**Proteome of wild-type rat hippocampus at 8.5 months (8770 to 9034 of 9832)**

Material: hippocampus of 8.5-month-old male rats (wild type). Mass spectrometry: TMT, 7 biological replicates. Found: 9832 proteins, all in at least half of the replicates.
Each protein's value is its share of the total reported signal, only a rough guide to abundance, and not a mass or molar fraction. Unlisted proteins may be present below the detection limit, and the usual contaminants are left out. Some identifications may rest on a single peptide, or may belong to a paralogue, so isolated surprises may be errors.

| gene | name | abundance (ppm) | seen in |
| --- | --- | --- | --- |
| Grin1 |  | 1.3 | 7/7 |
| Ing4 | Inhibitor of growth protein | 1.3 | 7/7 |
| Pwwp2b | PWWP domain containing 2 (Predicted) | 1.3 | 7/7 |
| Ss18 | SS18 subunit of BAF chromatin remodeling complex | 1.3 | 7/7 |
| C8b | Complement component C8 beta chain | 1.3 | 7/7 |
| Ggcx | Vitamin K-dependent gamma-carboxylase | 1.2 | 7/7 |
| Alkbh1 | Nucleic acid dioxygenase ALKBH1 | 1.2 | 7/7 |
| Tbxas1 | Thromboxane-A synthase | 1.2 | 7/7 |
| Aspm | Assembly factor for spindle microtubules | 1.2 | 7/7 |
| Esyt3 | Extended synaptotagmin-3 | 1.2 | 7/7 |
| Fnbp4 | Formin binding protein 4 | 1.2 | 7/7 |
| Lrrc27 | Leucine rich repeat containing 27 | 1.2 | 7/7 |
| Eri1 | 3'-5' exoribonuclease 1 | 1.2 | 7/7 |
| Msl3b | MSL complex subunit 3B | 1.2 | 7/7 |
| Layn | Layilin | 1.2 | 7/7 |
| Tsc22d1 | TSC22 domain family protein 1 | 1.2 | 7/7 |
| Ido1 | Indoleamine 2,3-dioxygenase 1 | 1.2 | 7/7 |
| Asnsd1 | Asparagine synthetase domain-containing protein 1 | 1.2 | 7/7 |
| Tdp2 | Tyrosyl-DNA phosphodiesterase 2 | 1.2 | 7/7 |
| Ubn1 | Ubinuclein 1 | 1.2 | 7/7 |
| Cdc25b | protein-tyrosine-phosphatase | 1.2 | 7/7 |
| Kcnb2 | Potassium voltage-gated channel subfamily B member 2 | 1.2 | 7/7 |
| C19h16orf87 | Similar to human chromosome 16 open reading frame 87 | 1.2 | 7/7 |
| Dck | Deoxycytidine kinase | 1.2 | 7/7 |
| Sec22a | Vesicle-trafficking protein SEC22a | 1.2 | 7/7 |
| Ddx56 | Probable ATP-dependent RNA helicase DDX56 | 1.2 | 7/7 |
| Rrp15 | RRP15-like protein | 1.2 | 7/7 |
| Capn10 | Calpain-10 | 1.2 | 7/7 |
| Cdc42ep5 |  | 1.2 | 7/7 |
| Pde8a | Phosphodiesterase | 1.2 | 7/7 |
| Atg4d | Cysteine protease | 1.2 | 7/7 |
| Tmem278 | Transmembrane protein 88B | 1.2 | 7/7 |
| Zfand3 | AN1-type zinc finger protein 3 | 1.2 | 7/7 |
| Eaf1 | ELL associated factor 1 | 1.2 | 7/7 |
| Armc7 | Armc7 protein | 1.2 | 7/7 |
| Emilin1 | Elastin microfibril interfacer 1 | 1.2 | 7/7 |
| Gtf2h3 | General transcription factor IIH subunit 3 | 1.2 | 7/7 |
| L3mbtl2 | Lethal(3)malignant brain tumor-like protein 2 | 1.2 | 7/7 |
| Gucy2d | Guanylate cyclase 2D | 1.2 | 7/7 |
| Clp1 | Polyribonucleotide 5'-hydroxyl-kinase Clp1 | 1.2 | 7/7 |
| Tmtc4 | Protein O-mannosyl-transferase TMTC4 | 1.2 | 7/7 |
| Card6 |  | 1.2 | 7/7 |
| C8a | Complement C8 alpha chain | 1.2 | 7/7 |
| Sidt2 | SID1 transmembrane family, member 2 | 1.2 | 7/7 |
| Ccdc137 | Coiled-coil domain containing 137 | 1.2 | 7/7 |
| Auts2 | Activator of transcription and developmental regulator AUTS2 | 1.2 | 7/7 |
| Kat5 |  | 1.2 | 7/7 |
| Tctn1 | Tectonic family member 1 | 1.2 | 7/7 |
| Haus6 | HAUS augmin like complex subunit 6 | 1.2 | 7/7 |
| Ndn | Necdin, MAGE family member | 1.2 | 7/7 |
| Tll1 | Metalloendopeptidase | 1.2 | 7/7 |
| Rbm34 | RNA-binding protein 34 | 1.2 | 7/7 |
| Tram1 | Translocating chain-associated membrane protein 1 | 1.2 | 7/7 |
| Trim23 | E3 ubiquitin-protein ligase TRIM23 | 1.2 | 7/7 |
| Erc1 | ELKS/RAB6-interacting/CAST family member 1 | 1.2 | 7/7 |
| Ust | Uronyl 2-sulfotransferase | 1.2 | 7/7 |
| Cop1 | COP1, E3 ubiquitin ligase | 1.2 | 7/7 |
| Dock6 | Dedicator of cytokinesis 6 | 1.2 | 7/7 |
| Wbp1l |  | 1.2 | 7/7 |
| Trex1 | exodeoxyribonuclease III | 1.2 | 7/7 |
| Pnma8a | PNMA family member 8A | 1.2 | 7/7 |
| Marchf3 | E3 ubiquitin-protein ligase MARCHF3 | 1.2 | 7/7 |
| Ogfod3 | 2-oxoglutarate and iron-dependent oxygenase domain-containing protein 3 | 1.2 | 7/7 |
| Calca | Calcitonin gene-related peptide 1 | 1.2 | 7/7 |
| Fcgrt | IgG receptor FcRn large subunit p51 | 1.2 | 7/7 |
| C1s | complement subcomponent C1s | 1.2 | 7/7 |
| Pex13 | Peroxisomal membrane protein PEX13 | 1.2 | 7/7 |
| Fabp4 | Fatty acid binding protein 4 | 1.2 | 7/7 |
| Mmel1 | Membrane metallo-endopeptidase-like 1 | 1.2 | 7/7 |
| Chrnb2 | Neuronal acetylcholine receptor subunit beta-2 | 1.2 | 7/7 |
| Unc93b1 | Protein unc-93 homolog B1 | 1.2 | 7/7 |
| Cfap45 | Cilia- and flagella-associated protein 45 | 1.2 | 7/7 |
| Ctag2l2 | L antigen family member 3 | 1.2 | 7/7 |
| Nsmaf | Neutral sphingomyelinase activation associated factor | 1.2 | 7/7 |
| Atpsckmt | ATP synthase subunit C lysine N-methyltransferase | 1.2 | 7/7 |
| Vipr2 | Vasoactive intestinal polypeptide receptor 2 | 1.2 | 7/7 |
| Polr1b | DNA-directed RNA polymerase subunit beta | 1.2 | 7/7 |
| Chrna4 | Neuronal acetylcholine receptor subunit alpha-4 | 1.2 | 7/7 |
| Ecel1 | Endothelin-converting enzyme-like 1 | 1.2 | 7/7 |
| Kcnk1 | Potassium channel subfamily K member 1 | 1.1 | 7/7 |
| Dis3l | DIS3-like exonuclease 1 | 1.1 | 7/7 |
| Pbx2 | Pre-B-cell leukemia transcription factor 2 | 1.1 | 7/7 |
| Dock8 | Dedicator of cytokinesis 8 | 1.1 | 7/7 |
| Zkscan3 | Zinc finger protein 307 | 1.1 | 7/7 |
| Cep295nl |  | 1.1 | 7/7 |
| B4galt5 | Beta-1,4-galactosyltransferase | 1.1 | 7/7 |
| Btg1b | Protein BTG1 | 1.1 | 7/7 |
| Nhej1 | Non-homologous end-joining factor 1 | 1.1 | 7/7 |
| C5h1orf216 | Similar to human chromosome 1 open reading frame 216 | 1.1 | 7/7 |
| Ccnh | Cyclin-H | 1.1 | 7/7 |
| Pawr | Pro-apoptotic WT1 regulator | 1.1 | 7/7 |
| Dhx40 | Probable ATP-dependent RNA helicase DHX40 | 1.1 | 7/7 |
| Slit2 | Slit homolog 2 protein | 1.1 | 7/7 |
| Shc1 | SHC-transforming protein 1 | 1.1 | 7/7 |
| Uba1y |  | 1.1 | 7/7 |
| Crybb1 | Beta-crystallin B1 | 1.1 | 7/7 |
| Msr1 | Macrophage scavenger receptor 1 | 1.1 | 7/7 |
| Lamc3 | Laminin subunit gamma 3 | 1.1 | 7/7 |
| Fbxl2 | F-box and leucine-rich repeat protein 2 | 1.1 | 7/7 |
| Cxxc5 | CXXC-type zinc finger protein 5 | 1.1 | 7/7 |
| Mrgpre | Mas-related G-protein coupled receptor member E | 1.1 | 7/7 |
| Tmem175 | Endosomal/lysosomal proton channel TMEM175 | 1.1 | 7/7 |
| Fastkd1 | FAST kinase domains 1 | 1.1 | 7/7 |
| Casp8 | Caspase-8 | 1.1 | 7/7 |
| Msl3 | Male-specific lethal 3-like 1 (Drosophila) | 1.1 | 7/7 |
| Nfkbib | Nuclear factor of kappa light chain gene enhancer in B-cells inhibitor, beta | 1.1 | 7/7 |
| Klhl14 | Kelch-like protein 14 | 1.1 | 7/7 |
| Abca13 |  | 1.1 | 7/7 |
| Slc17a4 | Solute carrier family 17, member 4 | 1.1 | 7/7 |
| Actr5 | Actin-related protein 5 | 1.1 | 7/7 |
| Mfrp |  | 1.1 | 7/7 |
| Aatf | Protein AATF | 1.1 | 7/7 |
| Pum3 | Pumilio homolog 3 | 1.1 | 7/7 |
| Mageb6b1 | MAGE family member B6B1 | 1.1 | 7/7 |
| Cdkl2 | Cyclin-dependent kinase-like 2 | 1.1 | 7/7 |
| Slc39a11 | Zinc transporter ZIP11 | 1.1 | 7/7 |
| Tradd | Tumor necrosis factor receptor type 1-associated DEATH domain protein | 1.1 | 7/7 |
| Ropn1l | Ropporin-1-like protein | 1.1 | 7/7 |
| Lrch4 | Leucine rich repeats and calponin homology domain containing 4 | 1.1 | 7/7 |
| Noc2l | NOC2-like nucleolar associated transcriptional repressor | 1.1 | 7/7 |
| LOC134482978 | Anaphase-promoting complex subunit 6-like | 1.1 | 7/7 |
| Polr1has | RNA polymerase I subunit H, antisense | 1.1 | 7/7 |
| Zmat5 | Zinc finger, matrin type 5 | 1.1 | 7/7 |
| Acoxl | Acyl-coenzyme A oxidase | 1.1 | 7/7 |
| Kbtbd6 |  | 1.1 | 7/7 |
| Zfp61 | Zinc finger protein 94 | 1.1 | 7/7 |
| Abcb7 |  | 1.1 | 7/7 |
| Guca1b | Guanylyl cyclase-activating protein 2 | 1.1 | 7/7 |
| Zcchc8 | Zinc finger CCHC domain-containing protein 8 | 1.1 | 7/7 |
| Tfdp1 | Transcription factor | 1.1 | 7/7 |
| Pard3b | Par-3 family cell polarity regulator beta | 1.1 | 7/7 |
| Abcb4 | P-type phospholipid transporter | 1.1 | 7/7 |
| Clk3 | Dual specificity protein kinase CLK3 | 1.1 | 7/7 |
| Cdadc1 | Cytidine and dCMP deaminase domain-containing protein 1 | 1.1 | 7/7 |
| S1pr2 | Sphingosine 1-phosphate receptor 2 | 1.1 | 7/7 |
| Adgre5 | Adhesion G protein-coupled receptor E5 | 1.1 | 7/7 |
| N4bp2 | NEDD4 binding protein 2 | 1.1 | 7/7 |
| Tmem70 | Transmembrane protein 70 | 1.1 | 7/7 |
| Slc38a2 | Sodium-coupled neutral amino acid symporter 2 | 1.1 | 7/7 |
| Slc9a2 | Sodium/hydrogen exchanger 2 | 1.1 | 7/7 |
| Senp2 | Sentrin-specific protease 2 | 1.1 | 7/7 |
| Pygo2 | Pygopus family PHD finger 2 | 1.1 | 7/7 |
| Zdhhc13 | Palmitoyltransferase | 1.1 | 7/7 |
| Lifr | Leukemia inhibitory factor receptor | 1.1 | 7/7 |
| Zscan5b | Zinc finger and SCAN domain containing 5B | 1.1 | 7/7 |
| Fbxw7 | F-box/WD repeat-containing protein 7 | 1.1 | 7/7 |
| Nab2 | Ngfi-A binding protein 2 | 1.1 | 7/7 |
| Tnrc6a |  | 1.1 | 7/7 |
| Cdh5 | Cadherin-5 | 1.1 | 7/7 |
| Dlc1 | Deleted in liver cancer 1 protein homolog | 1.1 | 7/7 |
| Plekhg3 | Pleckstrin homology and RhoGEF domain containing G3 | 1.1 | 7/7 |
| Prl4a1 | Prolactin-4A1 | 1.1 | 7/7 |
| Trnau1ap | tRNA selenocysteine 1-associated protein 1 | 1.1 | 7/7 |
| Chst15 | Carbohydrate sulfotransferase 15 | 1.1 | 7/7 |
| Dalrd3 | DALR anticodon-binding domain-containing protein 3 | 1.1 | 7/7 |
| Gpn2 | GPN-loop GTPase 2 | 1.1 | 7/7 |
| Rwdd3 | RWD domain-containing protein 3 | 1.1 | 7/7 |
| Csnk1a1 | Casein kinase I isoform alpha | 1.1 | 7/7 |
| Slc52a2 | Solute carrier family 52, riboflavin transporter, member 2 | 1 | 7/7 |
| Cdh22 | Cadherin-22 | 1 | 7/7 |
| Pop1 | POP1 homolog, ribonuclease P/MRP subunit | 1 | 7/7 |
| Fhl4 | Four and a half LIM domains protein 1 | 1 | 7/7 |
| Ccpg1 | Cell cycle progression 1 | 1 | 7/7 |
| Mapk9 | Stress-activated protein kinase JNK | 1 | 7/7 |
| Tcp11l2 | T-complex protein 11-like protein 2 | 1 | 7/7 |
| Arhgef3 |  | 1 | 7/7 |
| Tek | receptor protein-tyrosine kinase | 1 | 7/7 |
| Wdr4 | WD repeat domain 4 | 1 | 7/7 |
| Angptl6 | Angiopoietin-like 6 | 1 | 7/7 |
| Smarcd3 | SWI/SNF related, matrix associated, actin dependent regulator of chromatin, subfamily d, member 3 | 1 | 7/7 |
| Rgs9 | Regulator of G-protein signaling 9 | 1 | 7/7 |
| Cnot6 | CCR4-NOT transcription complex subunit 6 | 1 | 7/7 |
| Ano5 | Anoctamin | 1 | 7/7 |
| Trem2 | Triggering receptor expressed on myeloid cells 2 | 1 | 7/7 |
| Tut4 | Terminal uridylyl transferase 4 | 1 | 7/7 |
| Echdc3 | Enoyl-CoA hydratase domain-containing protein 3, mitochondrial | 1 | 7/7 |
| Ifit1 | Interferon-induced protein with tetratricopeptide repeats 1 | 1 | 7/7 |
| Banp |  | 1 | 7/7 |
| Trim11 | E3 ubiquitin-protein ligase TRIM11 | 1 | 7/7 |
| Tkt | Transketolase | 1 | 7/7 |
| Ebpl | EBP like | 1 | 7/7 |
| C11h22orf39 | Synaptic plasticity regulator PANTS | 1 | 7/7 |
| Ccdc66 | Coiled-coil domain containing 66 | 1 | 7/7 |
| Mapk7 | Mitogen-activated protein kinase 7 | 1 | 7/7 |
| Fhdc1 | FH2 domain-containing protein 1 | 1 | 7/7 |
| Hyal2 | Hyaluronidase | 1 | 7/7 |
| Noc3l | Nucleolar complex protein 3 homolog | 1 | 7/7 |
| Chn1 | N-chimaerin | 1 | 7/7 |
| Mcrip2 | MAPK regulated co-repressor interacting protein 2 | 1 | 7/7 |
| Lingo4 | Leucine rich repeat and Ig domain containing 4 | 1 | 7/7 |
| Cep68 | Centrosomal protein of 68 kDa | 1 | 7/7 |
| Cyth4 | Cytohesin 4 | 0.99 | 7/7 |
| B3galt1 | Hexosyltransferase | 0.99 | 7/7 |
| Dtx2 | E3 ubiquitin-protein ligase | 0.99 | 7/7 |
| Xirp1 | Xin actin-binding repeat containing 1 | 0.99 | 7/7 |
| Brf1 | B-related factor 1 | 0.99 | 7/7 |
| Faxc | Failed axon connections homolog | 0.99 | 7/7 |
| Hira | Protein HIRA | 0.99 | 7/7 |
| Inka2 | Inka box actin regulator 2 | 0.99 | 7/7 |
| Uchl5 | Ubiquitin carboxyl-terminal hydrolase | 0.99 | 7/7 |
| Shroom1 | Shroom family member 1 | 0.99 | 7/7 |
| Egflam | Pikachurin | 0.99 | 7/7 |
| Ipp | Intracisternal A particle-promoted polypeptide | 0.98 | 7/7 |
| Fgfrl1 | Fibroblast growth factor receptor-like 1 | 0.98 | 7/7 |
| Birc2 | RING-type E3 ubiquitin transferase | 0.98 | 7/7 |
| Gatad2a | GATA zinc finger domain containing 2A | 0.98 | 7/7 |
| Cyp2u1 | Cytochrome P450 2U1 | 0.98 | 7/7 |
| Aplf | Aprataxin and PNK-like factor | 0.98 | 7/7 |
| Lrig2 | Leucine-rich repeats and immunoglobulin-like domains protein 2 | 0.98 | 7/7 |
| Numa1 | Nuclear mitotic apparatus protein 1 | 0.98 | 7/7 |
| Sema3b | Semaphorin-3B | 0.98 | 7/7 |
| Mideas | Mitotic deacetylase associated SANT domain protein | 0.98 | 7/7 |
| Usp29 | Ubiquitin carboxyl-terminal hydrolase | 0.97 | 7/7 |
| Klhl20 | Kelch-like protein 20 | 0.97 | 7/7 |
| Kiaa0825 | KIAA0825 homolog | 0.97 | 7/7 |
| Otud3 | OTU domain-containing protein 3 | 0.97 | 7/7 |
| Zdhhc2 | Palmitoyltransferase ZDHHC2 | 0.97 | 7/7 |
| Acbd7 |  | 0.97 | 7/7 |
| Sash3 | Sash3 protein | 0.97 | 7/7 |
| Syngr1 |  | 0.97 | 7/7 |
| Fjx1 | Four-jointed box kinase 1 | 0.97 | 7/7 |
| Fcgr2 | Low affinity immunoglobulin gamma Fc region receptor II | 0.97 | 7/7 |
| Nsd1 | Nuclear receptor binding SET domain protein 1 | 0.96 | 7/7 |
| Glmp | Glycosylated lysosomal membrane protein | 0.96 | 7/7 |
| Mmp16 | Matrix metallopeptidase 16 | 0.96 | 7/7 |
| Amotl1 | Angiomotin-like 1 | 0.96 | 7/7 |
| Flt1 | Vascular endothelial growth factor receptor 1 | 0.96 | 7/7 |
| Smc6 | Structural maintenance of chromosomes protein 6 | 0.95 | 7/7 |
| Slc36a1 | Proton-coupled amino acid transporter 1 | 0.95 | 7/7 |
| Ikzf5 | Zinc finger protein Pegasus | 0.95 | 7/7 |
| Dcp1b | 5'-(N(7)-methylguanosine 5'-triphospho)-[mRNA] hydrolase | 0.95 | 7/7 |
| Tor2a | Torsin-2A | 0.95 | 7/7 |
| Dnajc21 | DnaJ heat shock protein family (Hsp40) member C21 | 0.95 | 7/7 |
| Tubg2 |  | 0.95 | 7/7 |
| Gemin6 | Gem-associated protein 6 | 0.95 | 7/7 |
| Nkd1 |  | 0.95 | 7/7 |
| Bbox1 |  | 0.94 | 7/7 |
| Rnft2 | Ring finger protein, transmembrane 2 | 0.94 | 7/7 |
| Gcfc2 | GC-rich sequence DNA-binding factor 2 | 0.94 | 7/7 |
| Gas6 | Growth arrest-specific protein 6 | 0.94 | 7/7 |
| Lpar4 | Lysophosphatidic acid receptor 4 | 0.94 | 7/7 |
| Emc9 | ER membrane protein complex subunit 9 | 0.94 | 7/7 |
| Dcaf10 | DDB1- and CUL4-associated factor 10 | 0.94 | 7/7 |
| Dolpp1 | Dolichyldiphosphatase | 0.94 | 7/7 |
| Adgb | Androglobin | 0.93 | 7/7 |
| Appbp2 | Amyloid protein-binding protein 2 | 0.93 | 7/7 |
| Trh | Pro-thyrotropin-releasing hormone | 0.93 | 6/7 |
| Flt3 | receptor protein-tyrosine kinase | 0.93 | 7/7 |
| Stat5a | Signal transducer and activator of transcription | 0.93 | 7/7 |
| RGD1563888 |  | 0.93 | 7/7 |
| Pou3f3 |  | 0.93 | 7/7 |
| Cluap1 | Clusterin-associated protein 1 | 0.93 | 7/7 |
| Psrc1 | Proline/serine-rich coiled-coil protein 1 | 0.93 | 7/7 |
| Trim44 | Tripartite motif-containing protein 44 | 0.93 | 7/7 |
| Apoa5 | Apolipoprotein A-V | 0.93 | 7/7 |
| LOC103689943 |  | 0.93 | 7/7 |
| Mau2 | MAU2 chromatid cohesion factor homolog | 0.93 | 7/7 |
| Mks1 | MKS transition zone complex subunit 1 | 0.92 | 7/7 |
| Zfp384 | Zinc finger protein 384 | 0.92 | 7/7 |
| Nav2 | Neuron navigator 2 | 0.92 | 7/7 |
| Frat2 | FRAT regulator of WNT signaling pathway 2 | 0.92 | 7/7 |
| Klhl40 | Kelch-like family member 40 | 0.92 | 7/7 |
| Kansl3 | KAT8 regulatory NSL complex subunit 3 | 0.91 | 7/7 |
| Zc3h12c | Zinc finger CCCH type containing 12C | 0.91 | 7/7 |
| Acd | Adrenocortical dysplasia protein homolog | 0.91 | 7/7 |